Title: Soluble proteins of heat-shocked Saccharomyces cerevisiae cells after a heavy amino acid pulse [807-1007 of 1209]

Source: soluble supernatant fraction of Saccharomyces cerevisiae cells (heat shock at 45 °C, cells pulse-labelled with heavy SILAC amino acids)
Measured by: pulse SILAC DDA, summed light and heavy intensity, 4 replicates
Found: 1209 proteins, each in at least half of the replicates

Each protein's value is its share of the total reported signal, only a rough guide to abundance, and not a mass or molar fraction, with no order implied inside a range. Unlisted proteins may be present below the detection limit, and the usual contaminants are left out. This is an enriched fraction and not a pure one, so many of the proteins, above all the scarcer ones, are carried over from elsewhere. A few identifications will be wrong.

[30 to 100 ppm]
gene,name,usual location
ABF1,ARS-binding factor 1,nucleus
ACH1,Acetyl-CoA hydrolase,cytoplasm
ALE1,Lysophospholipid acyltransferase,endoplasmic reticulum
ARC18,Actin-related protein 2/3 complex subunit 3,cytoplasm and cytoskeleton
ARP4,Actin-related protein 4,nucleus
AYR1,NADPH-dependent 1-acyldihydroxyacetone phosphate reductase,lipid droplet and mitochondrion
BCY1,cAMP-dependent protein kinase regulatory subunit,cytoplasm and nucleus
BGL2,"Glucan 1,3-beta-glucosidase",secreted and cell wall
BNA6,Nicotinate-nucleotide pyrophosphorylase [carboxylating],cytoplasm and nucleus
BRX1,Ribosome biogenesis protein BRX1,nucleus and nucleolus
CAB1,Pantothenate kinase CAB1,cytoplasm and nucleus
CBF1,Centromere-binding protein 1,nucleus and mitochondrion
CCC1,Protein CCC1,Golgi and vacuole
CDC42,Cell division control protein 42,cell membrane
CIR1,Probable electron transfer flavoprotein subunit beta,mitochondrion
CIT2,"Citrate synthase, peroxisomal",cytoplasm and peroxisome
CKA2,Casein kinase II subunit alpha',
CPA1,Carbamoyl phosphate synthase arginine-specific small chain,cytoplasm
CWH41,Mannosyl-oligosaccharide glucosidase,endoplasmic reticulum
CWH43,Protein CWH43,cell membrane and endoplasmic reticulum
CYC1,Cytochrome c isoform 1,mitochondrion
DNM1,Dynamin-related protein DNM1,mitochondrion
DOS2,Protein DOS2,
DPL1,Sphingosine-1-phosphate lyase,endoplasmic reticulum
DSK2,Ubiquitin domain-containing protein DSK2,nucleus
"DUR1,2",Urea amidolyase,
EAP1,Protein EAP1,cytoplasm
EMG1,Ribosomal RNA small subunit methyltransferase NEP1,nucleus and nucleolus
END3,Actin cytoskeleton-regulatory complex protein END3,cell membrane and endosome membrane
ENT2,Epsin-2,cytoplasm and membrane
ERG28,Ergosterol biosynthetic protein 28,endoplasmic reticulum
ERG4,Delta(24(24(1)))-sterol reductase ERG4,endoplasmic reticulum
ERP1,Protein ERP1,endoplasmic reticulum
FAA4,Long-chain-fatty-acid--CoA ligase 4,lipid droplet
FLC2,Flavin carrier protein 2,endoplasmic reticulum
GAS5,"1,3-beta-glucanosyltransferase GAS5",secreted and cell wall
GCV1,"Aminomethyltransferase, mitochondrial",mitochondrion
GLC8,Protein GLC8,
HMT1,Protein arginine N-methyltransferase 1,nucleus
HOG1,Mitogen-activated protein kinase HOG1,cytoplasm and nucleus
IGO2,mRNA stability protein IGO2,cytoplasm and nucleus
INP53,Polyphosphatidylinositol phosphatase INP53,cytoplasm
KAP104,Importin subunit beta-2,cytoplasm and nucleus
LAG1,Ceramide synthase LAG1,endoplasmic reticulum
LOC1,60S ribosomal subunit assembly/export protein LOC1,nucleus and nucleolus
LYS4,"Homoaconitase, mitochondrial",mitochondrion
MDH2,"Malate dehydrogenase, cytoplasmic",cytoplasm
MNP1,Large ribosomal subunit protein bL12m,mitochondrion
MSS116,"ATP-dependent RNA helicase MSS116, mitochondrial",mitochondrion
MYO2,Myosin-2,bud neck and bud tip
NBR9,Endonuclease NBR9,cytoplasm
NET1,Nucleolar protein NET1,nucleus and nucleolus
NNR2,ATP-dependent (S)-NAD(P)H-hydrate dehydratase,cytoplasm
NTH1,Cytosolic neutral trehalase,cytoplasm
NUP116,Nucleoporin NUP116/NSP116,nucleus and nuclear pore complex
ORM2/ORM1,Protein ORM2,endoplasmic reticulum
OST3,Dolichyl-diphosphooligosaccharide--protein glycosyltransferase subunit 3,endoplasmic reticulum
PAL1,Protein PAL1,cell membrane
PAT1,Deadenylation-dependent mRNA-decapping factor PAT1,cytoplasm and nucleus
PCS60,Oxalate--CoA ligase,peroxisome
PEP8,Carboxypeptidase Y-deficient protein 8,
PET10,Protein PET10,lipid droplet and membrane
PFY1,Profilin,cytoplasm and cytoskeleton
PMR1,Calcium-transporting ATPase 1,Golgi
PNP1,Purine nucleoside phosphorylase,
POM152,Nucleoporin POM152,nucleus and nuclear pore complex
PPX1,Polyphosphatase,
PUB1,Nuclear and cytoplasmic polyadenylated RNA-binding protein PUB1,cytoplasm and nucleus
PUP3,Proteasome subunit beta type-3,cytoplasm and nucleus
QCR7,"Cytochrome b-c1 complex subunit 7, mitochondrial",mitochondrion
QNS1,Glutamine-dependent NAD(+) synthetase,
RFS1,Protein RFS1,cytoplasm and membrane raft
RHO3,GTP-binding protein RHO3,cell membrane
RIB5,Riboflavin synthase,
RPC19,DNA-directed RNA polymerases I and III subunit RPAC2,nucleus and nucleolus
RPE1,Ribulose-phosphate 3-epimerase,cytoplasm
RPL39,Large ribosomal subunit protein eL39,cytoplasm
RRP4,Exosome complex component RRP4,cytoplasm and nucleus
RRS1,Regulator of ribosome biosynthesis,nucleus
SCW4,Probable family 17 glucosidase SCW4,secreted and cell wall
SEC16,COPII coat assembly protein SEC16,endoplasmic reticulum
SED5,Integral membrane protein SED5,membrane and Golgi
SEY1,Protein SEY1,endoplasmic reticulum
SFA1,S-(hydroxymethyl)glutathione dehydrogenase,cytoplasm and mitochondrion
SFH5,Phosphatidylinositol transfer protein SFH5,cytoplasm and endoplasmic reticulum
SHE10,Outer spore wall assembly protein SHE10,mitochondrion
SNF1,Carbon catabolite-derepressing protein kinase,cytoplasm and nucleus
SNF4,5'-AMP-activated protein kinase subunit gamma,nucleus and cytoplasm
SNF7,Vacuolar-sorting protein SNF7,cytoplasm and endosome membrane
SRP14,Signal recognition particle subunit SRP14,cytoplasm and nucleus
SRP72,Signal recognition particle subunit SRP72,cytoplasm and endoplasmic reticulum
TAF5,SAGA complex/transcription factor TFIID complex subunit TAF5,nucleus
TCB2,Tricalbin-2,cell membrane and endoplasmic reticulum
TED1,Protein TED1,endoplasmic reticulum
THO1,Protein THO1,
TIF5,Eukaryotic translation initiation factor 5,
TRM1,"tRNA (guanine(26)-N(2))-dimethyltransferase, mitochondrial",mitochondrion and nucleus
TRM82,tRNA (guanine-N(7)-)-methyltransferase non-catalytic subunit TRM82,nucleus
TSC13,Very-long-chain enoyl-CoA reductase,endoplasmic reticulum
UBP1,Ubiquitin carboxyl-terminal hydrolase 1,
UFD2,E4 ubiquitin-protein ligase UFD2,cytoplasm and nucleus
USO1,Intracellular protein transport protein USO1,cytoplasm and cytoskeleton
VPS30,Vacuolar protein sorting-associated protein 30,endosome membrane and vacuole
VTC4,Vacuolar transporter chaperone complex subunit 4,vacuole and cytoplasm
YBR053C,Uncharacterized protein YBR053C,
YDL086W,Putative carboxymethylenebutenolidase,
YGL082W,Uncharacterized protein YGL082W,cytoplasm and nucleus
YGR026W,Uncharacterized membrane protein YGR026W,cell membrane
YLR225C,Uncharacterized SVF1-like protein YLR225C,cytoplasm
YMC1,Mitochondrial glycine transporter YMC1,mitochondrion
YMR074C,Uncharacterized protein YMR074C,
YPD1,Phosphorelay intermediate protein YPD1,cytoplasm and nucleus
YPR148C,Uncharacterized protein YPR148C,cytoplasm
ZTA1,Probable quinone oxidoreductase,

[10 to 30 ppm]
gene name,description,usual location
AAH1,Adenine deaminase,cytoplasm and nucleus
AMD1,AMP deaminase,
ATG27,Autophagy-related protein 27,cytoplasmic vesicle membrane and Golgi
ATP14,"ATP synthase subunit H, mitochondrial",mitochondrion
AVT1,Vacuolar amino acid transporter 1,vacuole
BCH1,Protein BCH1,Golgi
BNA3,Probable kynurenine--oxoglutarate transaminase BNA3,cytoplasm and mitochondrion
BUD20,Bud site selection protein 20,nucleus and cytoplasm
BUG1,Binder of USO1 and GRH1 protein 1,cytoplasm and Golgi
CAB3,Coenzyme A biosynthesis protein 3,cytoplasm
CDC11,Cell division control protein 11,membrane and bud neck
CKS1,Cyclin-dependent kinases regulatory subunit,
CNS1,Hsp70/Hsp90 co-chaperone CNS1,cytoplasm
CSR1,Phosphatidylinositol transfer protein CSR1,cytoplasm and microsome
CYC8,General transcriptional corepressor CYC8,nucleus
DLD2,D-2-hydroxyglutarate--pyruvate transhydrogenase DLD2,mitochondrion
DOT5,Peroxiredoxin DOT5,nucleus and chromosome
DRE2,Fe-S cluster assembly protein DRE2,cytoplasm and mitochondrion
ELP2,Elongator complex protein 2,cytoplasm and nucleus
EMC4,ER membrane protein complex subunit 4,endoplasmic reticulum
ENV10,SRP-independent targeting protein 2,endoplasmic reticulum
ETR1,"Enoyl-[acyl-carrier-protein] reductase, mitochondrial",mitochondrion
EUG1,Protein disulfide-isomerase EUG1,endoplasmic reticulum
GAD1,Glutamate decarboxylase,
GCD2,Translation initiation factor eIF2B subunit delta,cytoplasm and cytosol
GCN3,Translation initiation factor eIF2B subunit alpha,cytoplasm and cytosol
GGA2,ADP-ribosylation factor-binding protein GGA2,Golgi
GIM3,Prefoldin subunit 4,
GIM4,Prefoldin subunit 2,cytoplasm
GLO1,Glyoxalase I,
GLO2,"Hydroxyacylglutathione hydrolase, cytoplasmic isozyme",cytoplasm
GNP1,High-affinity glutamine permease,mitochondrion
GRX3/GRX4,Monothiol glutaredoxin-3,
GSY2,Glycogen [starch] synthase isoform 2,cytoplasm and cytosol
HHO1,Histone H1,nucleus and chromosome
HMG1,3-hydroxy-3-methylglutaryl-coenzyme A reductase 1,endoplasmic reticulum and nucleus
HSP12,12 kDa heat shock protein,
IGO1,mRNA stability protein IGO1,
IKI3,Elongator complex protein 1,cytoplasm and nucleus
KAP95,Importin subunit beta-1,cytoplasm and nucleus
LAC1,Ceramide synthase LAC1,endoplasmic reticulum
LHS1,Heat shock protein 70 homolog LHS1,endoplasmic reticulum
LSB3,LAS seventeen-binding protein 3,cytoplasm
LSB5,LAS seventeen-binding protein 5,cytoplasm and cell cortex
LSM2,LSM complex subunit LSM2,nucleus and nucleolus
MSC7,Putative aldehyde dehydrogenase-like protein YHR039C,endoplasmic reticulum
NAS6,Probable 26S proteasome regulatory subunit p28,
NDI1,"Rotenone-insensitive NADH-ubiquinone oxidoreductase, mitochondrial",mitochondrion
NMT1,Glycylpeptide N-tetradecanoyltransferase,cytoplasm
NUP145,Nucleoporin NUP145,nucleus and nuclear pore complex
OCH1,"Initiation-specific alpha-1,6-mannosyltransferase",endoplasmic reticulum and Golgi
OLA1,Obg-like ATPase 1,cytoplasm
OSM1,Fumarate reductase 2,mitochondrion
PCM1,Phosphoacetylglucosamine mutase,cytoplasm and nucleus
PDR5,Pleiotropic ABC efflux transporter of multiple drugs,cell membrane
PEP1,Vacuolar protein sorting/targeting protein VPS10,Golgi and prevacuolar compartment membrane
PHO86,Inorganic phosphate transporter PHO86,membrane
PRS5,Ribose-phosphate pyrophosphokinase 5,cytoplasm
PRT1,Eukaryotic translation initiation factor 3 subunit B,cytoplasm
PSE1,Importin subunit beta-3,cytoplasm and nucleus
QRI1,UDP-N-acetylglucosamine pyrophosphorylase,cytoplasm
RAD27,Flap endonuclease 1,nucleus and nucleolus
RAP1,DNA-binding protein RAP1,nucleus and chromosome
REE1,Regulation of enolase protein 1,cytoplasm
REG1,Resistance to glucose repression protein 1,nucleus
RET2,Coatomer subunit delta,cytoplasm and Golgi
RIP1,"Cytochrome b-c1 complex subunit Rieske, mitochondrial",mitochondrion
RKR1,E3 ubiquitin-protein ligase listerin,nucleus and cytoplasm
RPB11,DNA-directed RNA polymerase II subunit RPB11,nucleus
RPB5,"DNA-directed RNA polymerases I, II, and III subunit RPABC1",nucleus
SEC66,Translocation protein SEC66,endoplasmic reticulum
SEC72,Translocation protein SEC72,cytoplasm
SIL1,Nucleotide exchange factor SIL1,endoplasmic reticulum
SNC2,Synaptobrevin homolog 2,endomembrane system
SRM1,Guanine nucleotide exchange factor SRM1,nucleus
SSA4,Heat shock protein SSA4,cytoplasm
TMA17,Translation machinery-associated protein 17,cytoplasm and nucleus
TWF1,Twinfilin-1,cytoplasm and cytoskeleton
UGA1,4-aminobutyrate aminotransferase,cytoplasm
UTP14,U3 small nucleolar RNA-associated protein 14,nucleus and nucleolus
VPS35,Vacuolar protein sorting-associated protein 35,membrane
VPS75,Vacuolar protein sorting-associated protein 75,nucleus
VTC2,Vacuolar transporter chaperone complex subunit 2,vacuole and cytoplasm
VTC3,Vacuolar transporter chaperone 3 complex subunit 3,vacuole and cytoplasm
YBR096W,Probable thioesterase YBR096W,
YCK1,Casein kinase I homolog 1,cell membrane and mitochondrion
YSA1,ADP-ribose pyrophosphatase,